## Chuk – Inhibitor of nuclear factor kappa-B kinase subunit alpha in Mus musculus

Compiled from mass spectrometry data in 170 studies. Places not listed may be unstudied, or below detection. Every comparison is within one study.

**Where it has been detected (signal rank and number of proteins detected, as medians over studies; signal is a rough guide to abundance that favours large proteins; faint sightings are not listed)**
- Hepa 1-6 cells; rank 340 of 7800 (1 study)
- splenic red pulp macrophages; rank 1700 of 6400 (1 study)
- MH22a cells; rank 1900 of 6300 (1 study)
- MutuDC cells; rank 2000 of 6400 (1 study)
- cancer-associated fibroblasts; rank 1900 of 5500 (1 study)
- ML-1 cells; rank 2100 of 7000 (1 study)
- B16-F10 cells; rank 2300 of 7400 (1 study)
- marginal zone B cells; rank 1900 of 4900 (1 study)
- splenic marginal zone B cells; rank 1900 of 4900 (1 study)
- NSC-34 cells; rank 2400 of 6300 (1 study)
- cortical astrocytes; rank 2500 of 6500 (1 study)
- primary myoblasts; rank 2400 of 6000 (1 study)
- spleen B cells; rank 2400 of 5900 (2 studies, 1900 to 2900)
- kidney tubules; rank 2500 of 6100 (2 studies)
- spinal cord macrophages; rank 2900 of 8400 (1 study)
- B cells; rank 2700 of 6800 (2 studies)
- hepatocytes; rank 2900 of 7700 (2 studies, 2500 to 3300)
- activated B cells; rank 2900 of 7800 (2 studies, 2700 to 3200)
- late 1-cell embryo; rank 2400 of 5200 (2 studies, 1200 to 3600)
- 3T3-L1 adipocytes; rank 1800 of 3000 (1 study)
- cytotoxic T cells; rank 2700 of 6600 (5 studies, 2400 to 4300)
- bone marrow-derived macrophages; rank 2800 of 7100 (4 studies, 1000 to 5200)
- anterior presomitic mesoderm; rank 3000 of 7500 (1 study)
- iKras PDAC cells; rank 2500 of 5100 (1 study)
- B16 cells; rank 2700 of 5600 (1 study)
- embryo head; rank 3100 of 7400 (1 study)
- colon epithelial cells; rank 3000 of 6800 (3 studies, 2000 to 3000)
- posterior presomitic mesoderm; rank 3100 of 7400 (1 study)
- thymus; rank 3300 of 7900 (2 studies, 2100 to 4500)
- spermatocytes; rank 3100 of 7000 (1 study)
- kidney; rank 3100 of 6700 (7 studies, 2400 to 4800)
- podocytes; rank 3200 of 7400 (1 study)
- Th2 cells; rank 3200 of 7200 (2 studies, 3100 to 3200)
- naive CD4+ T cells; rank 2400 of 4200 (2 studies, 1900 to 2900)
- bEnd.3 cells; rank 2800 of 5300 (2 studies, 2300 to 3200)
- N9 microglia; rank 3000 of 6300 (1 study)
- microglia; rank 3500 of 8500 (2 studies, 2900 to 4100)
- embryonic stem cells; rank 3200 of 6800 (6 studies, 2500 to 3500)
- liver; rank 3200 of 6300 (28 studies, middle half 2700 to 3800)
- NIH-3T3 cells; rank 3300 of 6800 (3 studies, 3300 to 3400)
- testis; rank 3600 of 7800 (2 studies, 1900 to 5300)
- striatum; rank 3900 of 8800 (1 study)
- muscle stem cells; rank 3500 of 6900 (1 study)
- CD8+ T cells; rank 3600 of 7100 (9 studies, middle half 3200 to 4100)
- activated splenocytes; rank 3000 of 5000 (1 study)
- bone marrow; rank 3700 of 7600 (2 studies, 3500 to 3900)
- embryonic fibroblasts; rank 3500 of 6800 (13 studies, middle half 2900 to 4200)
- gastric epithelial cells; rank 2900 of 4400 (1 study)
- glomeruli; rank 4300 of 9700 (1 study)
- natural killer cells; rank 3000 of 4600 (1 study)
- somites; rank 3800 of 7500 (1 study)
- AML12 cells; rank 2800 of 4100 (3 studies, 2400 to 3300)
- Ba/F3 cells; rank 3300 of 5300 (2 studies, 2900 to 3700)
- lung adenocarcinoma cells; rank 3500 of 5500 (1 study)
- pancreatic islets; rank 4300 of 8500 (2 studies, 3600 to 5000)
- mIMCD3 cells; rank 3500 of 5400 (1 study)
- T cells; rank 4200 of 7400 (1 study)
- C2C12 cells; rank 3800 of 6100 (2 studies, 3200 to 4400)
- gastruloids; rank 3700 of 5500 (1 study)
- lung; rank 4800 of 9100 (3 studies, 3400 to 5000)
- BV-2 cells; rank 4500 of 8100 (1 study)
- kidney glomerulus; rank 4700 of 8800 (1 study)
- mini-oocytes; rank 3900 of 6000 (1 study)
- lung fibroblasts; rank 4200 of 7100 (1 study)
- lymph node T cells; rank 4300 of 7000 (1 study)
- bone marrow inflammatory monocytes; rank 4200 of 6700 (1 study)
- embryo; rank 3900 of 5700 (1 study)
- colon; rank 4900 of 8800 (3 studies, 4400 to 5900)
- blood progenitor cells; rank 4700 of 8300 (1 study)
- hippocampal neurons; rank 4400 of 7300 (2 studies, 4200 to 4600)
- CD4+ T cells; rank 4400 of 7100 (4 studies, 1000 to 5300)
- LM3 cells; rank 4000 of 5800 (1 study)
- cultured microglia; rank 4400 of 7000 (1 study)
- γδT17 cells; rank 4200 of 6100 (1 study)
- IMG microglial cells; rank 4800 of 7700 (2 studies, 4700 to 5000)
- gonadal white adipocytes; rank 4800 of 7600 (1 study)
- spermatogonia; rank 4700 of 7300 (1 study)
- subcutaneous adipose tissue; rank 5200 of 8700 (1 study)
- fibroblasts; rank 5100 of 7900 (1 study)
- forebrain; rank 5000 of 7600 (1 study)
- spleen; rank 5200 of 8100 (5 studies, 2700 to 6100)
- cortical neurons; rank 5400 of 8600 (1 study)
- visceral adipose tissue; rank 5400 of 8700 (1 study)
- cerebral cortex; rank 5500 of 8600 (1 study)
- brain; rank 5900 of 9900 (1 study)
- brown adipose tissue; rank 5500 of 7900 (1 study)
- hepatoma cells; rank 5800 of 8600 (1 study)

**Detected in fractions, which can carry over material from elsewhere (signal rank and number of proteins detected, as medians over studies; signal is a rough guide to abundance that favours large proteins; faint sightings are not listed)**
- brain microvessels, microvascular fragments; rank 2300 of 9100 (1 study)

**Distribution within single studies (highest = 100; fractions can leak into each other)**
- morula 100, 4-cell embryo 77, 8-cell embryo 73, late 1-cell embryo 69, down to blastocyst 44
- liver 100, kidney 97, brain 52
- fractions of 4T1 cells: blebbisomes 100, large extracellular vesicles 66, small extracellular vesicles 52, 2800 g pellet 7

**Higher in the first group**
- splenic CD23+ B cells from mice, purified and stimulated in vitro | TLR9 ligand added vs none, in wild-type B cells stimulated with anti-IgM and anti-CD40 | 1.4-fold (n=4)
- splenic CD23+ B cells from mice, purified and stimulated in vitro | TLR9 ligand added vs none, in Rock1 knockout B cells stimulated with anti-IgM and anti-CD40 | 1.3-fold (n=4)
- membrane fraction of bone marrow cells from INR leukemic mice co-cultured with bone marrow endothelial cells | Compound 27 Elovl1 inhibitor (7 days) vs vehicle | 1.9-fold (n=3)
- mouse E14Tg2a embryonic stem cells | epiblast-like stem cells (72 h) vs 2iL ground state | 1.6-fold (n=3)
- epiblast-like cells differentiated for 48 h from mouse J1 embryonic stem cells vs naive mouse J1 embryonic stem cells cultured in 2i/LIF | epiblast-like cells (48 h differentiation) vs naive embryonic stem cells, both wild type | 12-fold (n=3)
- mouse kidney medullary (KM) cells | ethanol vs untreated, in wild-type cells | 2.7-fold (n=3)
- mouse kidney medullary (KM) cells | ethanol vs untreated, in Bbs4 knockout cells | 2.5-fold (n=3)
- cytoplasmic fraction of livers from 3-month-old C57BL/6 mice | hepatocyte-specific Atg7 knockout vs control | 1.6-fold
- oocyte-like cells (mini-oocytes) induced in culture from mouse embryonic stem cells vs fully grown oocytes collected from ovaries of mice | 4F mini-oocytes (day 21) vs in vivo fully grown oocytes | 1.6-fold (n=3)
- mouse NIH/3T3 fibroblasts | cycloheximide vs control | 2.3-fold (n=4)
- pancreatic islets of female mice | beta-cell Vps41 knockout vs floxed control | 1.6-fold (n=3)

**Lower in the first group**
- B cells purified from lymph nodes of adult C57BL/6 mice | anti-CD40 + IL-4 (40 h) vs naive | 2.1-fold (n=3)
- B cells purified from lymph nodes of adult C57BL/6 mice | anti-IgM + anti-CD40 + IL-4 (40 h) vs naive | 1.7-fold (n=3)
- B cells purified from lymph nodes of adult C57BL/6 mice | anti-IgM + IL-4 (40 h) vs naive | 2.5-fold (n=3)
- CD8 T cells from spleen of mice | Ant2 knockout vs wild type | quantified only in Wild type (n=5)
- EpCAM+ colonic epithelial cells sorted from distal colon of C57BL/6 mice | wild-type C. rodentium-attached cells (6 dpi) vs uninfected | 1.8-fold (n=3)
- EpCAM+ colonic epithelial cells sorted from distal colon of C57BL/6 mice | CRM12 C. rodentium-attached cells (6 dpi) vs uninfected | 1.7-fold (n=3)
- mouse Hepa1-6 hepatoma cells | 6-AN/Cys@ZIF-8 (24 h) vs untreated | 1.6-fold (n=4)
- matrix vesicles isolated from extracellular matrix of MC3T3-E1 mouse osteoblast cultures | day 21 vs day 7 of osteogenic differentiation | 1.5-fold (n=3)
- sorted male germ cells from mouse testis | round spermatids vs late diplotene spermatocytes | 2.1-fold (n=3)
- sorted male germ cells from mouse testis | zygotene vs leptotene spermatocytes | 2.4-fold (n=3)

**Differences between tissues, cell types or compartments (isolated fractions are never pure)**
- Mus musculus | kidney vs brain | 1.8-fold higher (n=2)
- Mus musculus | liver vs brain | 1.9-fold higher (n=2)
- Mus musculus nuclear extract | lung vs liver, ZT10 | 2.5-fold lower (n=3)
- Mus musculus T-cell blasts | exosomes vs parental cell lysate | 3.7-fold higher (n=3)